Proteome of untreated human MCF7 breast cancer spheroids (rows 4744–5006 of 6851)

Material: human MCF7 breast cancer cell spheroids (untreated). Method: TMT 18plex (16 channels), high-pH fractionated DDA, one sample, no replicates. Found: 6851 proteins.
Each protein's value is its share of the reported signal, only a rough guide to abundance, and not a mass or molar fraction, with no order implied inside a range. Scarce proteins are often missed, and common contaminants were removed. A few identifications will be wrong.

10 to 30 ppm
• ABCB8 Mitochondrial potassium channel ATP-binding subunit
• ABLIM1 Actin-binding LIM protein 1
• ACBD6 Acyl-CoA-binding domain-containing protein 6
• ACOT13 Acyl-coenzyme A thioesterase 13
• ACTR6 Actin-related protein 6
• ADPGK ADP-dependent glucokinase
• AGPAT5 1-acyl-sn-glycerol-3-phosphate acyltransferase epsilon
• AKT1S1 Proline-rich AKT1 substrate 1
• ALG10 Dol-P-Glc:Glc(2)Man(9)GlcNAc(2)-PP-Dol alpha-1,2-glucosyltransferase
• ARB2A Cotranscriptional regulator ARB2A
• ARID4A AT-rich interactive domain-containing protein 4A
• ARPIN Arpin
• ASB6 Ankyrin repeat and SOCS box protein 6
• ATG2A Autophagy-related protein 2 homolog A
• ATPAF1 ATP synthase mitochondrial F1 complex assembly factor 1
• B4GALT1 Beta-1,4-galactosyltransferase 1
• BORCS6 BLOC-1-related complex subunit 6
• BPGM Bisphosphoglycerate mutase
• BRPF3 Bromodomain and PHD finger-containing protein 3
• BUB1B Mitotic checkpoint serine/threonine-protein kinase BUB1 beta
• C1D Nuclear nucleic acid-binding protein C1D
• C6orf132 Uncharacterized protein C6orf132
• CCDC117 Coiled-coil domain-containing protein 117
• CCNA2 Cyclin-A2
• CENPC Centromere protein C
• CENPU Centromere protein U
• CFAP298 Cilia- and flagella-associated protein 298
• CGNL1 Cingulin-like protein 1
• CHKA Choline kinase alpha
• CHM Rab proteins geranylgeranyltransferase component A 1
• CHN1 N-chimaerin
• CLK3 Dual specificity protein kinase CLK3
• CMTM6 CKLF-like MARVEL transmembrane domain-containing protein 6
• COX16 Cytochrome c oxidase assembly protein COX16 homolog, mitochondrial
• CUEDC2 CUE domain-containing protein 2
• DCP2 m7GpppN-mRNA hydrolase
• DEF6 Differentially expressed in FDCP 6 homolog
• DNAJC21 DnaJ homolog subfamily C member 21
• DOCK10 Dedicator of cytokinesis protein 10
• DPH5 Diphthine methyl ester synthase
• DUS3L tRNA-dihydrouridine(47) synthase [NAD(P)(+)]-like
• E4F1 Transcription factor E4F1
• EBP 3-beta-hydroxysteroid-Delta(8),Delta(7)-isomerase
• ECD Protein ecdysoneless homolog
• ELL RNA polymerase II elongation factor ELL
• ENGASE Cytosolic endo-beta-N-acetylglucosaminidase
• ERCC6 Chimeric ERCC6-PGBD3 protein
• EXOSC9 Exosome complex component RRP45
• FAM3A Protein FAM3A
• FBXO28 F-box only protein 28
• FBXO4 F-box only protein 4
• FCGRT IgG receptor FcRn large subunit p51
• FHIP1B FHF complex subunit HOOK-interacting protein 1B
• FPGS Folylpolyglutamate synthase, mitochondrial
• FRG1 Protein FRG1
• FRMD8 FERM domain-containing protein 8
• GATD1 Glutamine amidotransferase-like class 1 domain-containing protein 1
• GGT7 Glutathione hydrolase 7
• GLDC Glycine dehydrogenase (decarboxylating), mitochondrial
• GNPTAB N-acetylglucosamine-1-phosphotransferase subunits alpha/beta
• GPATCH1 G patch domain-containing protein 1
• GPC6 Glypican-6
• GRIP1 Glutamate receptor-interacting protein 1
• GSE1 Genetic suppressor element 1
• HAUS1 HAUS augmin-like complex subunit 1
• HAUS3 HAUS augmin-like complex subunit 3
• HLA-E HLA class I histocompatibility antigen, alpha chain E
• HPSE Heparanase
• IDUA Alpha-L-iduronidase
• IPO13 Importin-13
• IPO8 Importin-8
• IRF6 Interferon regulatory factor 6
• ITFG2 KICSTOR complex protein ITFG2
• KDM4A Lysine-specific demethylase 4A
• LGALSL Galectin-related protein
• MAGI1 Membrane-associated guanylate kinase, WW and PDZ domain-containing protein 1
• MAP2 Microtubule-associated protein 2
• MAP3K7 Mitogen-activated protein kinase kinase kinase 7
• MAP7D3 MAP7 domain-containing protein 3
• MARK3 MAP/microtubule affinity-regulating kinase 3
• MED11 Mediator of RNA polymerase II transcription subunit 11
• MIER1 Mesoderm induction early response protein 1
• MINPP1 Multiple inositol polyphosphate phosphatase 1
• MIX23 Protein MIX23
• MOB3A MOB kinase activator 3A
• MPDZ Multiple PDZ domain protein
• MRPL23 Large ribosomal subunit protein uL23m
• MRPS11 Small ribosomal subunit protein uS11m
• MSL1 Male-specific lethal 1 homolog
• MT-ND4 NADH-ubiquinone oxidoreductase chain 4
• MTA3 Metastasis-associated protein MTA3
• MYL6B Myosin light chain 6B
• NAPB Beta-soluble NSF attachment protein
• NCDN Neurochondrin
• NCKIPSD NCK-interacting protein with SH3 domain
• NDUFB7 NADH dehydrogenase [ubiquinone] 1 beta subcomplex subunit 7
• NKTR NK-tumor recognition protein
• NMT2 Glycylpeptide N-tetradecanoyltransferase 2
• NRF1 Nuclear respiratory factor 1
• NSMCE4A Non-structural maintenance of chromosomes element 4 homolog A
• NSRP1 Nuclear speckle splicing regulatory protein 1
• NXN Nucleoredoxin
• PAFAH2 Platelet-activating factor acetylhydrolase 2, cytoplasmic
• PDLIM2 PDZ and LIM domain protein 2
• PECR Peroxisomal trans-2-enoyl-CoA reductase
• PEX11A Peroxisomal membrane protein 11A
• PGS1 CDP-diacylglycerol--glycerol-3-phosphate 3-phosphatidyltransferase, mitochondrial
• PHF20L1 PHD finger protein 20-like protein 1
• PHF8 Histone lysine demethylase PHF8
• PHLDA1 Pleckstrin homology-like domain family A member 1
• PIK3C3 Phosphatidylinositol 3-kinase catalytic subunit type 3
• PIK3CA Phosphatidylinositol 4,5-bisphosphate 3-kinase catalytic subunit alpha isoform
• PIP5K1C Phosphatidylinositol 4-phosphate 5-kinase type-1 gamma
• PKP4 Plakophilin-4
• PLEKHF2 Pleckstrin homology domain-containing family F member 2
• POGK Pogo transposable element with KRAB domain
• POLE DNA polymerase epsilon catalytic subunit A
• POLRMT DNA-directed RNA polymerase, mitochondrial
• POMK Protein O-mannose kinase
• PPM1F Protein phosphatase 1F
• PRODH Proline dehydrogenase 1, mitochondrial
• PRPF38A Pre-mRNA-splicing factor 38A
• PUM2 Pumilio homolog 2
• QTRT2 Queuine tRNA-ribosyltransferase accessory subunit 2
• RAB23 Ras-related protein Rab-23
• RAB30 Ras-related protein Rab-30
• RAB33B Ras-related protein Rab-33B
• RAB3A Ras-related protein Rab-3A
• RAF1 RAF proto-oncogene serine/threonine-protein kinase
• RASAL1 RasGAP-activating-like protein 1
• RCOR3 REST corepressor 3
• RIOK2 Serine/threonine-protein kinase RIO2
• RPIA Ribose-5-phosphate isomerase
• RPL29 Large ribosomal subunit protein eL29
• RRAS2 Ras-related protein R-Ras2
• RRP36 Ribosomal RNA processing protein 36 homolog
• RUFY3 Protein RUFY3
• SASH1 SAM and SH3 domain-containing protein 1
• SBF1 Myotubularin-related protein 5
• SCLY Selenocysteine lyase
• SDHAF4 Succinate dehydrogenase assembly factor 4, mitochondrial
• SGPP1 Sphingosine-1-phosphate phosphatase 1
• SH3BP5 SH3 domain-binding protein 5
• SHB SH2 domain-containing adapter protein B
• SIKE1 Suppressor of IKBKE 1
• SLC20A2 Sodium-dependent phosphate transporter 2
• SLC29A1 Equilibrative nucleoside transporter 1
• SLC30A1 Proton-coupled zinc antiporter SLC30A1
• SLC30A7 Zinc transporter 7
• SLC35B1 Solute carrier family 35 member B1
• SMAD2 Mothers against decapentaplegic homolog 2
• SMG9 Nonsense-mediated mRNA decay factor SMG9
• SOS1 Son of sevenless homolog 1
• SRA1 Steroid receptor RNA activator 1
• SRP19 Signal recognition particle 19 kDa protein
• SSU72 RNA polymerase II subunit A C-terminal domain phosphatase SSU72
• STARD7 StAR-related lipid transfer protein 7, mitochondrial
• STXBP5 Syntaxin-binding protein 5
• SYF2 Pre-mRNA-splicing factor SYF2
• SYNE1 Nesprin-1
• TANK TRAF family member-associated NF-kappa-B activator
• TBC1D20 TBC1 domain family member 20
• TBCK TBC domain-containing protein kinase-like protein
• TEAD1 Transcriptional enhancer factor TEF-1
• TGFB1I1 Transforming growth factor beta-1-induced transcript 1 protein
• TIMM17A Mitochondrial import inner membrane translocase subunit Tim17-A
• TJAP1 Tight junction-associated protein 1
• TK2 Thymidine kinase 2, mitochondrial
• TLE1 Transducin-like enhancer protein 1
• TMEM106B Transmembrane protein 106B
• TMEM115 Transmembrane protein 115
• TMEM59 Transmembrane protein 59
• TMEM68 DGAT1/2-independent enzyme synthesizing storage lipids
• TNIP1 TNFAIP3-interacting protein 1
• TNRC6B Trinucleotide repeat-containing gene 6B protein
• TOM1L1 TOM1-like protein 1
• TOMM5 Mitochondrial import receptor subunit TOM5 homolog
• TPRG1L Tumor protein p63-regulated gene 1-like protein
• TRABD TraB domain-containing protein
• TSPYL5 Testis-specific Y-encoded-like protein 5
• TTC27 Tetratricopeptide repeat protein 27
• TUBA8 Tubulin alpha-8 chain
• UGCG Ceramide glucosyltransferase
• USP36 Ubiquitin carboxyl-terminal hydrolase 36
• UTP23 rRNA-processing protein UTP23 homolog
• WDR74 WD repeat-containing protein 74
• WDTC1 WD and tetratricopeptide repeats protein 1
• XPR1 Solute carrier family 53 member 1
• XYLB Xylulose kinase
• ZCRB1 Zinc finger CCHC-type and RNA-binding motif-containing protein 1
• ZFAND1 AN1-type zinc finger protein 1
• ZFYVE26 Zinc finger FYVE domain-containing protein 26
• ZNF208 Zinc finger protein 208
• ZNF384 Zinc finger protein 384

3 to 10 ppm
• ABCA12 Glucosylceramide transporter ABCA12
• ABL1 Tyrosine-protein kinase ABL1
• ADCY6 Adenylate cyclase type 6
• ARSA Arylsulfatase A
• BLTP3A Bridge-like lipid transfer protein family member 3A
• CAV2 Caveolin-2
• CBR4 3-oxoacyl-[acyl-carrier-protein] reductase
• CERCAM Inactive glycosyltransferase 25 family member 3
• CGREF1 Cell growth regulator with EF hand domain protein 1
• CLK4 Dual specificity protein kinase CLK4
• CMC2 COX assembly mitochondrial protein 2 homolog
• COA4 Cytochrome c oxidase assembly factor 4 homolog, mitochondrial
• CPQ Carboxypeptidase Q
• DCAF6 DDB1- and CUL4-associated factor 6
• DNAJC25 DnaJ homolog subfamily C member 25
• ELP4 Elongator complex protein 4
• EMC6 ER membrane protein complex subunit 6
• EVI5 Ecotropic viral integration site 5 protein homolog
• FCHSD1 F-BAR and double SH3 domains protein 1
• FER Tyrosine-protein kinase Fer
• FOSL2 Fos-related antigen 2
• GPAT4 Glycerol-3-phosphate acyltransferase 4
• GPRIN1 G protein-regulated inducer of neurite outgrowth 1
• IMPA2 Inositol monophosphatase 2
• JMJD1C Probable JmjC domain-containing histone demethylation protein 2C
• KRT20 Keratin, type I cytoskeletal 20
• LMBRD2 G-protein coupled receptor-associated protein LMBRD2
• LRIF1 Ligand-dependent nuclear receptor-interacting factor 1
• MARVELD2 MARVEL domain-containing protein 2
• MAX Protein max
• MEAK7 MTOR-associated protein MEAK7
• METTL9 Protein-L-histidine N-pros-methyltransferase
• MGP Matrix Gla protein
• MID1 E3 ubiquitin-protein ligase Midline-1
• MPHOSPH6 M-phase phosphoprotein 6
• MUC5AC Mucin-5AC
• NANP N-acylneuraminate-9-phosphatase
• NDUFC1 NADH dehydrogenase [ubiquinone] 1 subunit C1, mitochondrial
• NUDT18 8-oxo-dGDP phosphatase NUDT18
• OTUD4 OTU domain-containing protein 4
• PANK3 Pantothenate kinase 3
• PIBF1 Progesterone-induced-blocking factor 1
• PTRHD1 Putative peptidyl-tRNA hydrolase PTRHD1
• RAPGEF6 Rap guanine nucleotide exchange factor 6
• RTKN Rhotekin
• SAT2 Thialysine N-epsilon-acetyltransferase
• SLC25A16 Solute carrier family 25 member 16
• SLC39A10 Zinc transporter ZIP10
• SMG6 Telomerase-binding protein EST1A
• SMURF2 E3 ubiquitin-protein ligase SMURF2
• SPG7 Mitochondrial inner membrane m-AAA protease component paraplegin
• SRR Serine racemase
• TAMM41 Phosphatidate cytidylyltransferase, mitochondrial
• TASOR2 Protein TASOR 2
• TBC1D22A TBC1 domain family member 22A
• TMEM102 Transmembrane protein 102
• TMEM160 Transmembrane protein 160
• TRIM27 Zinc finger protein RFP
• TRIM65 E3 ubiquitin-protein ligase TRIM65
• TRPV5 Transient receptor potential cation channel subfamily V member 5
• TSSC4 U5 small nuclear ribonucleoprotein TSSC4
• TTC39B Tetratricopeptide repeat protein 39B
• TTC5 Tetratricopeptide repeat protein 5
• UBAP1 Ubiquitin-associated protein 1
• USP25 Ubiquitin carboxyl-terminal hydrolase 25
• USP27X Ubiquitin carboxyl-terminal hydrolase 27
• WDFY3 WD repeat and FYVE domain-containing protein 3
• XPNPEP3 Xaa-Pro aminopeptidase 3
• ZNF570 Zinc finger protein 570